**NVIE_015130 (CBS and Zinc Finger C2H2 domain-containing membrane protein), Nitrososphaera viennensis**

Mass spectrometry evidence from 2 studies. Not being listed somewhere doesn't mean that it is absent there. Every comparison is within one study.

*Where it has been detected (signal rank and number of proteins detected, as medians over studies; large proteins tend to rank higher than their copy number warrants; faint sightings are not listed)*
- cultured cells | rank 730 of 1100 (2 studies, 660 to 800)

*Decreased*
- Nitrososphaera viennensis strain EN76 cultures | 0.1 mM vs 2 mM inorganic carbon, with catalase | quantified only in 2 mM C catalase (n=9)
- Nitrososphaera viennensis strain EN76 cultures | 0 mM vs 0.25 mM inorganic carbon, with pyruvate | quantified only in 0.25 mM C pyruvate (n=5)